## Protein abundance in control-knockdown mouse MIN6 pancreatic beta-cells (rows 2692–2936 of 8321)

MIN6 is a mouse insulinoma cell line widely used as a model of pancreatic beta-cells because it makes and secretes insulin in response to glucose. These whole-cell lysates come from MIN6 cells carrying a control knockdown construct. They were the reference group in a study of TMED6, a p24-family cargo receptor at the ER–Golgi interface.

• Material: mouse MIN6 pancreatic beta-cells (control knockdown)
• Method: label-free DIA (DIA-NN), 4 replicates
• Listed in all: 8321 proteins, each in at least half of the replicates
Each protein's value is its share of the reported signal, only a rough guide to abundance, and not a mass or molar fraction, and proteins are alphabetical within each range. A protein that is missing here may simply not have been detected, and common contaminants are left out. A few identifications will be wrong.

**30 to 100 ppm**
symbol	protein
Aacs	Acetoacetyl-CoA synthetase
Abcc1	Multidrug resistance-associated protein 1
Abcd1	ATP-binding cassette sub-family D member 1
Acot8	Acyl-coenzyme A thioesterase 8
Acsf2	Medium-chain acyl-CoA ligase ACSF2, mitochondrial
Acsl6	Long-chain-fatty-acid--CoA ligase 6
Adarb1	Double-stranded RNA-specific editase 1
Agpat1	1-acyl-sn-glycerol-3-phosphate acyltransferase alpha
Agpat3	1-acyl-sn-glycerol-3-phosphate acyltransferase gamma
Akap12	A-kinase anchor protein 12
Akap9	A kinase anchor protein 9
Ank3	Ankyrin-3
Ankfy1	Rabankyrin-5
Ap2m1	AP-2 complex subunit mu
Ap5b1	AP-5 complex subunit beta-1
Aprt	Adenine phosphoribosyltransferase
Arid2	AT-rich interactive domain-containing protein 2
Arsb	Arylsulfatase B
Atf6b	Cyclic AMP-dependent transcription factor ATF-6 beta
Bap1	Ubiquitin carboxyl-terminal hydrolase BAP1
Bclaf3	BCLAF1 and THRAP3 family member 3
Bcor	BCL-6 corepressor
Bles03	UPF0696 protein C11orf68 homolog
Cables1	CDK5 and Abl enzyme substrate 1
Camk2d	Calcium/calmodulin-dependent protein kinase type II subunit delta
Cask	Peripheral plasma membrane protein CASK
Cd2ap	CD2-associated protein
Cd47	Leukocyte surface antigen CD47
Cdc34	Ubiquitin-conjugating enzyme E2 R1
Cdc42bpb	Serine/threonine-protein kinase MRCK beta
Cdk4	Cyclin-dependent kinase 4
Cdk5rap3	CDK5 regulatory subunit-associated protein 3
Cdkl5	Cyclin dependent kinase like 5
Cdkn2aip	CDKN2A-interacting protein
Cemip2	Cell surface hyaluronidase
Cfl2	Cofilin-2
Chchd4	Mitochondrial intermembrane space import and assembly protein 40
Cisd2	CDGSH iron-sulfur domain-containing protein 2
Clcc1	Chloride channel CLIC-like protein 1
Cln6	Ceroid-lipofuscinosis, neuronal 6
Clptm1l	Lipid scramblase CLPTM1L
Cndp2	Cytosolic non-specific dipeptidase
Cnst	Consortin
Cntnap1	Contactin-associated protein 1
Cops4	COP9 signalosome complex subunit 4
Coro1c	Coronin-1C
Cpn1	Carboxypeptidase N catalytic chain
Crip1	Cysteine-rich protein 1
Csnk1d	Casein kinase I isoform delta
Dars2	Aspartate--tRNA ligase, mitochondrial
Dbr1	Lariat debranching enzyme
Dcp1a	mRNA-decapping enzyme 1A
Ddx27	Probable ATP-dependent RNA helicase DDX27
Dguok	Deoxyguanosine kinase, mitochondrial
Dhx32	Putative pre-mRNA-splicing factor ATP-dependent RNA helicase DHX32
Dipk2a	Divergent protein kinase domain 2A
Dis3l	DIS3-like exonuclease 1
Dlk1	Protein delta homolog 1
Dnajc13	DnaJ heat shock protein family (Hsp40) member C13
Dnajc6	Auxilin
Dpm3	Dolichol-phosphate mannosyltransferase subunit 3
Dut	Deoxyuridine 5'-triphosphate nucleotidohydrolase
Ecpas	Proteasome adapter and scaffold protein ECM29
Ecsit	Evolutionarily conserved signaling intermediate in Toll pathway, mitochondrial
Eef1a2	Elongation factor 1-alpha 2
Ehd4	EH domain-containing protein 4
Eif2b3	Translation initiation factor eIF2B subunit gamma
Elapor2	Endosome/lysosome-associated apoptosis and autophagy regulator family member 2
Epb41	Protein 4.1
Erap1	Endoplasmic reticulum aminopeptidase 1
Ercc6l	DNA excision repair protein ERCC-6-like
Ermp1	Endoplasmic reticulum metallopeptidase 1
Fahd2a	Oxaloacetate tautomerase Fahd2a, mitochondrial
Fam135a	Protein FAM135A
Fam20c	Extracellular serine/threonine protein kinase FAM20C
Fbxl2	F-box/LRR-repeat protein 2
Fbxo2	F-box only protein 2
Fn1	Fibronectin
Gak	Cyclin-G-associated kinase
Galc	Galactocerebrosidase
Gcfc2	Intron Large complex component GCFC2
Glmp	Glycosylated lysosomal membrane protein
Gnaq	Guanine nucleotide-binding protein G(q) subunit alpha
Gng2	Guanine nucleotide-binding protein G(I)/G(S)/G(O) subunit gamma-2
Golga4	Golgin subfamily A member 4
H2-D1	H-2 class I histocompatibility antigen, D-B alpha chain
Hdgf	Hepatoma-derived growth factor
Hdgfl2	Hepatoma-derived growth factor-related protein 2
Hmgxb4	HMG box domain containing 4
Hspa1l	Heat shock 70 kDa protein 1-like
Ica1	Islet cell autoantigen 1
Ids	Iduronate 2-sulfatase
Il17ra	Interleukin-17 receptor A
Inppl1	Phosphatidylinositol 3,4,5-trisphosphate 5-phosphatase 2
Ints1	Integrator complex subunit 1
Iqgap2	Ras GTPase-activating-like protein IQGAP2
Itpr3	Inositol 1,4,5-trisphosphate-gated calcium channel ITPR3
Kat8	Histone acetyltransferase KAT8
Kifap3	Kinesin-associated protein 3
Klhdc4	Kelch domain containing 4
Klhl7	Kelch-like protein 7
Klhl9	Kelch-like protein 9
Kpna6	Importin subunit alpha-7
Lias	Lipoyl synthase, mitochondrial
Llgl2	LLGL scribble cell polarity complex component 2
Lrch1	Leucine-rich repeat and calponin homology domain-containing protein 1
Lsm2	U6 snRNA-associated Sm-like protein LSm2
Luc7l	Putative RNA-binding protein Luc7-like 1
Luzp1	Leucine zipper protein 1
Lypla2	Acyl-protein thioesterase 2
Lyrm4	LYR motif-containing protein 4
Magt1	Dolichyl-diphosphooligosaccharide--protein glycosyltransferase subunit MAGT1
Man2a1	Alpha-mannosidase 2
Map3k15	Mitogen-activated protein kinase kinase kinase 15
Mapkapk2	MAP kinase-activated protein kinase 2
Mapre3	Microtubule-associated protein, RP/EB family, member 3
Mccc2	Methylcrotonoyl-CoA carboxylase beta chain, mitochondrial
Mdp1	Magnesium-dependent phosphatase 1
Mecr	Enoyl-[acyl-carrier-protein] reductase, mitochondrial
Med14	Mediator of RNA polymerase II transcription subunit 14
Med16	Mediator of RNA polymerase II transcription subunit 16
Mfsd8	Major facilitator superfamily domain-containing protein 8
Mpp2	MAGUK p55 subfamily member 2
Mpst	3-mercaptopyruvate sulfurtransferase
Mrpl43	Large ribosomal subunit protein mL43
Msi2	RNA-binding protein Musashi homolog 2
Myl12b	Myosin regulatory light chain 12B
Myo1b	Unconventional myosin-Ib
Ncapd2	Condensin complex subunit 1
Ndrg3	Protein NDRG3
Nol11	Nucleolar protein 11
Nprl3	GATOR1 complex protein NPRL3
Orc5	Origin recognition complex subunit 5
Pacsin2	Protein kinase C and casein kinase substrate in neurons protein 2
Papss1	Bifunctional 3'-phosphoadenosine 5'-phosphosulfate synthase 1
Pfas	Phosphoribosylformylglycinamidine synthase
Pfdn1	Prefoldin subunit 1
Pfdn4	Prefoldin subunit 4
Pgam5	Serine/threonine-protein phosphatase PGAM5, mitochondrial
Pgd	6-phosphogluconate dehydrogenase, decarboxylating
Phykpl	5-phosphohydroxy-L-lysine phospho-lyase
Pigg	GPI ethanolamine phosphate transferase 2
Plxna2	Plexin-A2
Pogz	Pogo transposable element with ZNF domain
Poldip2	Polymerase delta-interacting protein 2
Polr1d	DNA-directed RNA polymerases I and III subunit RPAC2
Polr2a	DNA-directed RNA polymerase II subunit RPB1
Ppig	Peptidyl-prolyl cis-trans isomerase G
Ppm1l	Protein phosphatase 1L
Prep	Prolyl endopeptidase
Prkd2	Serine/threonine-protein kinase D2
Prpf3	U4/U6 small nuclear ribonucleoprotein Prp3
Prrc2a	Protein PRRC2A
Psme2	Proteasome activator complex subunit 2
Psmg1	Proteasome assembly chaperone 1
Ptpmt1	Phosphatidylglycerophosphatase and protein-tyrosine phosphatase 1
Q9CRC3	UPF0235 protein C15orf40 homolog
Qsox2	Sulfhydryl oxidase 2
Rab5a	Ras-related protein Rab-5A
Rasa3	Ras GTPase-activating protein 3
Rbm10	RNA-binding protein 10
Rbm19	Probable RNA-binding protein 19
Rdh11	Retinol dehydrogenase 11
Relch	RAB11-binding protein RELCH
Rfc5	Replication factor C subunit 5
Ring1	E3 ubiquitin-protein ligase RING1
Rnf214	RING finger protein 214
Rpf1	Ribosome production factor 1
Rpl31	Large ribosomal subunit protein eL31
Rps6kb1	Ribosomal protein S6 kinase beta-1
Rsrc2	Arginine/serine-rich coiled-coil protein 2
RtcA	RNA 3'-terminal phosphate cyclase
Rtel1	Regulator of telomere elongation helicase 1
Rtn1	Reticulon
Rundc3b	RUN domain-containing protein 3B
Rwdd1	RWD domain-containing protein 1
Sap18	Histone deacetylase complex subunit SAP18
Scamp1	Secretory carrier-associated membrane protein 1
Scyl3	Protein-associating with the carboxyl-terminal domain of ezrin
Selenoh	Selenoprotein H
Selenon	Selenoprotein N
Sephs1	Selenide, water dikinase 1
Sfxn1	Sideroflexin-1
Shroom3	Protein Shroom3
Slc25a44	Solute carrier family 25, member 44
Slc35e1	Solute carrier family 35 member E1
Smarcb1	SWI/SNF-related matrix-associated actin-dependent regulator of chromatin subfamily B member 1
Smndc1	Survival of motor neuron-related-splicing factor 30
Smug1	Single-strand selective monofunctional uracil DNA glycosylase
Spc24	Kinetochore protein Spc24
Spg21	Maspardin
Spint2	Kunitz-type protease inhibitor 2
Spryd3	SPRY domain containing 3
Sptbn4	Spectrin beta chain
Srpk1	SRSF protein kinase 1
Stom	Stomatin
Strn	Striatin
Stx12	Syntaxin-12
Stxbp5	Syntaxin-binding protein 5
Sumf1	Formylglycine-generating enzyme
Supt4h1a/Supt4h1b	Transcription elongation factor SPT4-A
Syngr1	Synaptogyrin-1
Syngr3	Synaptogyrin-3
Syt13	Synaptotagmin-13
Syt2	Synaptotagmin-2
Taf1	Transcription initiation factor TFIID subunit 1
Tapbp	Tapasin
Tcf3	Transcription factor E2-alpha
Thoc2	THO complex subunit 2
Timm9	Mitochondrial import inner membrane translocase subunit Tim9
Tle3	Transducin-like enhancer protein 3
Tm4sf4	Transmembrane 4 superfamily member 4
Tmcc3	Transmembrane and coiled-coil domain protein 3
Tmem161b	Transmembrane protein 161B
Tmem41b	Transmembrane protein 41B
Tmem97	Sigma intracellular receptor 2
Tmtc3	Protein O-mannosyl-transferase TMTC3
Tnpo3	Transportin-3
Trim3	Tripartite motif-containing protein 3
Triobp	TRIO and F-actin-binding protein
Trnt1	CCA tRNA nucleotidyltransferase 1, mitochondrial
Tsnax	Translin-associated protein X
Tst	Thiosulfate sulfurtransferase
Ttl	Tubulin--tyrosine ligase
Tubb3	Tubulin beta-3 chain
Tut4	Terminal uridylyltransferase 4
Uchl3	Ubiquitin carboxyl-terminal hydrolase isozyme L3
Uchl5	Ubiquitin carboxyl-terminal hydrolase isozyme L5
Ufd1	Ubiquitin recognition factor in ER-associated degradation protein 1
Ugt1a6	UDP-glucuronosyltransferase 1A6
Unc119b	Protein unc-119 homolog B
Vasp	Vasodilator-stimulated phosphoprotein
Virma	Protein virilizer homolog
Vps25	Vacuolar protein-sorting-associated protein 25
Wasf1	Actin-binding protein WASF1
Washc5	WASH complex subunit 5
Wdr43	WD repeat-containing protein 43
Wdr44	WD repeat-containing protein 44
Wdr5	WD repeat-containing protein 5
Wdr54	WD repeat-containing protein 54
Wdr7	WD repeat-containing protein 7
Wls	Protein wntless homolog
Xrcc4	DNA repair protein XRCC4
Znf326	DBIRD complex subunit ZNF326
Zzef1	Zinc finger, ZZ-type with EF hand domain 1